# DDX39B, DExD-box helicase 39B, Chlorocebus sabaeus [A0A0D9R829]

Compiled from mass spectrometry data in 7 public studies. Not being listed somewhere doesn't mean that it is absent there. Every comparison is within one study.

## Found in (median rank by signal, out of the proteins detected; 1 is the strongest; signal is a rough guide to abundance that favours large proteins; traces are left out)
- Vero E6 cells (Chlorocebus sabaeus with Severe acute respiratory syndrome coronavirus 2) | no. 230 of 2900 (6 studies, 94 to 1900)
- COS-7 cells | no. 940 of 7900 (1 study)
- Vero E6 cells | no. 2300 of 5100 (2 studies, 1900 to 2700)